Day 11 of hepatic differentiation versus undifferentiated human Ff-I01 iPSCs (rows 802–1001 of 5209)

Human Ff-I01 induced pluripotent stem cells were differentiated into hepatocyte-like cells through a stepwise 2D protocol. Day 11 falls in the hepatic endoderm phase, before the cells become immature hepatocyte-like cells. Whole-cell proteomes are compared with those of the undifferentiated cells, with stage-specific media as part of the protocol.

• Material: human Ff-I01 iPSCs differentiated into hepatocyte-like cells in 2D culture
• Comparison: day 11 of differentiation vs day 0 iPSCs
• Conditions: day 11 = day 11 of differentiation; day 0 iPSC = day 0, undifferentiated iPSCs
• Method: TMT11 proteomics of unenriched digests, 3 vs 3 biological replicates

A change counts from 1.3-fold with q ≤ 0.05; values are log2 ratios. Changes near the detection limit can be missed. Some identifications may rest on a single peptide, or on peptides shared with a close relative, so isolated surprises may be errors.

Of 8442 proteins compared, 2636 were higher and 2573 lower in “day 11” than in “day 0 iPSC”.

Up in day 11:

| gene | accession | log2 fold change | consistent replicates |
| --- | --- | --- | --- |
| MACROH2A1 | O75367 | +2.2 | 3/3 |
| SGPL1 | O95470 | +2.2 | 3/3 |
| LAMC1 | P11047 | +2.2 | 3/3 |
| SYVN1 | Q86TM6 | +2.2 | 2/2 |
| XIRP2 | A4UGR9 | +2.2 | 3/3 |
| SPINT2 | K7EM91 | +2.2 | 3/3 |
| ACADS | P16219 | +2.2 | 3/3 |
| ITGA5 | P08648 | +2.2 | 3/3 |
| KLB | Q86Z14 | +2.2 | 3/3 |
| ZNF445 | P59923 | +2.2 | 3/3 |
| STX12 | Q86Y82 | +2.2 | 3/3 |
| RBMS2 | F8W1T6 | +2.2 | 3/3 |
| TMEM132A | Q24JP5 | +2.2 | 3/3 |
| ALDH1L1 | O75891 | +2.2 | 3/3 |
| ZAP70 | P43403 | +2.2 | 3/3 |
| CHST3 | Q7LGC8 | +2.2 | 3/3 |
| CTSZ | Q9UBR2 | +2.2 | 3/3 |
| LBR | Q14739 | +2.2 | 3/3 |
| GPRC5C | Q9NQ84 | +2.2 | 3/3 |
| ATP9A | O75110 | +2.2 | 3/3 |
| TBC1D10A | Q9BXI6 | +2.2 | 3/3 |
| CD151 | P48509 | +2.2 | 3/3 |
| ACOX2 | Q99424 | +2.2 | 3/3 |
| SLC1A1 | P43005 | +2.2 | 3/3 |
| FUCA1 | P04066 | +2.2 | 3/3 |
| IGDCC4 | Q8TDY8 | +2.2 | 3/3 |
| SEMA6C | Q9H3T2 | +2.2 | 2/2 |
| ZNF800 | Q2TB10 | +2.2 | 2/2 |
| KIT | P10721 | +2.2 | 3/3 |
| SMPD4 | Q9NXE4 | +2.2 | 3/3 |
| EPHB3 | P54753 | +2.1 | 3/3 |
| HMGN4 | O00479 | +2.1 | 3/3 |
| DEPTOR | Q8TB45 | +2.1 | 3/3 |
| ARSE | F5H324 | +2.1 | 3/3 |
| ERMP1 | Q7Z2K6 | +2.1 | 3/3 |
| ATP5IF1 | Q9UII2 | +2.1 | 3/3 |
| SPNS1 | H3BMF4 | +2.1 | 3/3 |
| MCC | P23508 | +2.1 | 3/3 |
| CAMK2B | Q13554 | +2.1 | 2/2 |
| DYNLT3 | A6NGJ0 | +2.1 | 3/3 |
| BMP7 | B1AKZ9 | +2.1 | 2/2 |
| CTBS | Q01459 | +2.1 | 3/3 |
| GALC | P54803 | +2.1 | 3/3 |
| SEMA7A | O75326 | +2.1 | 3/3 |
| LEMD2 | Q8NC56 | +2.1 | 3/3 |
| TMX4 | Q9H1E5 | +2.1 | 3/3 |
| IGSF1 | Q8N6C5 | +2.1 | 3/3 |
| TBL2 | E9PF19 | +2.1 | 3/3 |
| PGRMC2 | O15173 | +2.1 | 3/3 |
| PDIA5 | Q14554 | +2.1 | 3/3 |
| PPFIBP2 | Q8ND30 | +2.1 | 3/3 |
| LAMA5 | O15230 | +2.1 | 3/3 |
| ZFYVE27 | Q5T4F4 | +2.1 | 3/3 |
| ABCA1 | O95477 | +2.1 | 3/3 |
| MYO6 | Q5JVM0 | +2.1 | 3/3 |
| LRRC59 | Q96AG4 | +2.1 | 3/3 |
| HLA-DRB1 | P01911 | +2.1 | 3/3 |
| PRADC1 | Q9BSG0 | +2.1 | 3/3 |
| CTSL | P07711 | +2.1 | 3/3 |
| ZNF91 | Q05481 | +2.1 | 3/3 |
| BET1L | Q9NYM9 | +2.1 | 3/3 |
| MIA2 | Q96PC5 | +2.1 | 3/3 |
| GBA1 | P04062 | +2.1 | 3/3 |
| CNEP1R1 | H3BN40 | +2.1 | 3/3 |
| SLC25A24 | Q6NUK1 | +2.1 | 3/3 |
| ARRB1 | P49407 | +2.1 | 3/3 |
| EI24 | E9PL33 | +2.1 | 3/3 |
| ARL6IP5 | O75915 | +2.1 | 3/3 |
| GSTK1 | Q9Y2Q3 | +2.1 | 3/3 |
| KTN1 | Q86UP2 | +2.1 | 3/3 |
| SLC29A3 | Q9BZD2 | +2.1 | 3/3 |
| NF2 | P35240 | +2.1 | 3/3 |
| SACM1L | Q9NTJ5 | +2.1 | 3/3 |
| TPP1 | O14773 | +2.1 | 3/3 |
| RHBDD2 | Q6NTF9 | +2.1 | 3/3 |
| TMEM245 | Q9H330 | +2.1 | 3/3 |
| ARMC5 | F5H156 | +2.1 | 3/3 |
| SUCO | Q9UBS9 | +2.1 | 3/3 |
| DPP7 | Q9UHL4 | +2.1 | 3/3 |
| MGAT1 | P26572 | +2.1 | 3/3 |
| BSPRY | Q5W0U4 | +2.1 | 3/3 |
| LIFR | P42702 | +2.1 | 3/3 |
| FLNB | O75369 | +2.1 | 3/3 |
| SEC61A1 | B4DR61 | +2.1 | 3/3 |
| ATP6V0A1 | F5H569 | +2.1 | 3/3 |
| HERPUD1 | H3BTT7 | +2.1 | 3/3 |
| ADD3 | Q9UEY8 | +2.1 | 3/3 |
| FAM151A | Q8WW52 | +2.1 | 3/3 |
| DAG1 | Q14118 | +2.1 | 3/3 |
| COL22A1 | Q8NFW1 | +2.1 | 3/3 |
| PPT2 | G8JLL2 | +2.1 | 3/3 |
| TGOLN2 | O43493 | +2.1 | 3/3 |
| ACAN | P16112 | +2.0 | 3/3 |
| SLC44A2 | Q8IWA5 | +2.0 | 3/3 |
| PLOD2 | E7ETU9 | +2.0 | 3/3 |
| CPQ | Q9Y646 | +2.0 | 3/3 |
| PIAS2 | O75928 | +2.0 | 3/3 |
| UTRN | P46939 | +2.0 | 3/3 |
| GRAMD1B | J3KNL5 | +2.0 | 3/3 |
| FZD5 | Q13467 | +2.0 | 3/3 |

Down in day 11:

| symbol | accession | log2 fold change | consistent replicates |
| --- | --- | --- | --- |
| SAMHD1 | Q9Y3Z3 | -1.8 | 3/3 |
| TBC1D15 | Q8TC07 | -1.8 | 3/3 |
| FKBP1A | P62942 | -1.8 | 3/3 |
| GOT1 | P17174 | -1.8 | 3/3 |
| RANGRF | Q9HD47 | -1.8 | 3/3 |
| RNASEH2A | O75792 | -1.8 | 3/3 |
| TOP2A | P11388 | -1.8 | 3/3 |
| ADAL | H3BUD6 | -1.8 | 2/2 |
| MCMBP | Q9BTE3 | -1.8 | 3/3 |
| RAVER1 | Q8IY67 | -1.8 | 2/2 |
| FZD2 | Q14332 | -1.8 | 3/3 |
| CALB1 | P05937 | -1.8 | 2/2 |
| H7C0C1 | H7C0C1 | -1.8 | 3/3 |
| HSP90AB1 | P08238 | -1.8 | 3/3 |
| IPO11 | Q9UI26 | -1.8 | 3/3 |
| PASK | Q96RG2 | -1.8 | 3/3 |
| ANP32E | Q9BTT0 | -1.8 | 3/3 |
| EEF1AKMT2 | Q5JPI9 | -1.8 | 2/2 |
| SEPW1 | F8WB74 | -1.8 | 2/2 |
| PBK | Q96KB5 | -1.8 | 3/3 |
| MLH1 | P40692 | -1.8 | 3/3 |
| ZNF268 | E7EV44 | -1.8 | 3/3 |
| DSCC1 | Q9BVC3 | -1.8 | 3/3 |
| STAT3 | P40763 | -1.8 | 3/3 |
| MEMO1 | Q9Y316 | -1.8 | 3/3 |
| ARPP19 | P56211 | -1.8 | 3/3 |
| FBXO21 | H0YIE9 | -1.8 | 3/3 |
| TUT1 | F5H0R1 | -1.8 | 3/3 |
| HAUS1 | Q96CS2 | -1.8 | 3/3 |
| HN1L | A6NGP5 | -1.8 | 3/3 |
| PSMG1 | O95456 | -1.8 | 3/3 |
| DDT | P30046 | -1.8 | 3/3 |
| HSPH1 | Q92598 | -1.8 | 3/3 |
| FGFBP3 | Q8TAT2 | -1.8 | 2/2 |
| OLFM2 | K7ELC6 | -1.8 | 2/2 |
| NUDC | Q9Y266 | -1.8 | 3/3 |
| KIF20A | O95235 | -1.8 | 3/3 |
| SORBS1 | Q9BX66 | -1.8 | 3/3 |
| METTL1 | Q9UBP6 | -1.8 | 3/3 |
| DNMT3B | Q9UBC3 | -1.8 | 3/3 |
| BLVRA | P53004 | -1.8 | 3/3 |
| DNAAF2 | Q9NVR5 | -1.8 | 3/3 |
| PLS3 | P13797 | -1.8 | 3/3 |
| WASF1 | Q92558 | -1.8 | 3/3 |
| RAB34 | P0DI83 | -1.8 | 3/3 |
| TSN | E9PGT1 | -1.8 | 3/3 |
| PITPNA | Q00169 | -1.8 | 3/3 |
| USP13 | Q92995 | -1.8 | 3/3 |
| IFT27 | Q9BW83 | -1.8 | 3/3 |
| FHL3 | Q13643 | -1.8 | 3/3 |
| KIF3C | F8WAR6 | -1.8 | 3/3 |
| WDCP | Q9H6R7 | -1.8 | 3/3 |
| ANLN | Q9NQW6 | -1.7 | 3/3 |
| NME1-NME2 | Q32Q12 | -1.7 | 3/3 |
| PRPSAP1 | Q14558 | -1.7 | 3/3 |
| GSTM4 | Q03013 | -1.7 | 2/2 |
| NECAP1 | F5H2U7 | -1.7 | 3/3 |
| SMS | P52788 | -1.7 | 3/3 |
| IPO7 | O95373 | -1.7 | 3/3 |
| PGAM1 | P18669 | -1.7 | 3/3 |
| UBE2H | C9JZG9 | -1.7 | 3/3 |
| UBE3D | Q7Z6J8 | -1.7 | 3/3 |
| POLD1 | M0R2B7 | -1.7 | 3/3 |
| YWHAB | P31946 | -1.7 | 3/3 |
| EIF2AK4 | Q9P2K8 | -1.7 | 3/3 |
| REXO2 | H0YGR4 | -1.7 | 3/3 |
| TCF7L1 | Q9HCS4 | -1.7 | 3/3 |
| RAN | P62826 | -1.7 | 3/3 |
| ACAP2 | Q15057 | -1.7 | 3/3 |
| ZC4H2 | Q9NQZ6 | -1.7 | 3/3 |
| ALPL | P05186 | -1.7 | 3/3 |
| SEMA6A | E7ERF3 | -1.7 | 3/3 |
| CRMP1 | E9PD68 | -1.7 | 3/3 |
| GARS1 | P41250 | -1.7 | 3/3 |
| GLMN | Q92990 | -1.7 | 3/3 |
| TPX2 | Q9ULW0 | -1.7 | 3/3 |
| INCENP | Q9NQS7 | -1.7 | 3/3 |
| BIRC5 | H3BLT4 | -1.7 | 3/3 |
| LRRC40 | Q9H9A6 | -1.7 | 3/3 |
| WDR35 | Q9P2L0 | -1.7 | 3/3 |
| CHORDC1 | Q9UHD1 | -1.7 | 3/3 |
| NMRAL1 | Q9HBL8 | -1.7 | 3/3 |
| RMI1 | Q9H9A7 | -1.7 | 3/3 |
| SYN1 | P17600 | -1.7 | 3/3 |
| TNPO3 | Q9Y5L0 | -1.7 | 3/3 |
| CDC25C | P30307 | -1.7 | 3/3 |
| POLE | F5H1D6 | -1.7 | 3/3 |
| CFDP1 | Q9UEE9 | -1.7 | 3/3 |
| ATG4C | C9JC51 | -1.7 | 3/3 |
| PRMT3 | O60678 | -1.7 | 3/3 |
| SLC4A7 | Q9Y6M7 | -1.7 | 3/3 |
| ATXN10 | Q9UBB4 | -1.7 | 3/3 |
| NUDCD1 | Q96RS6 | -1.7 | 3/3 |
| TANGO6 | Q9C0B7 | -1.7 | 2/2 |
| CDK4 | P11802 | -1.7 | 3/3 |
| NAP1L1 | F8VY35 | -1.7 | 3/3 |
| DNAAF5 | Q86Y56 | -1.7 | 3/3 |
| FKBP5 | Q13451 | -1.7 | 3/3 |
| HERC5 | E9PBL0 | -1.7 | 3/3 |
| HYPK | Q9NX55 | -1.7 | 3/3 |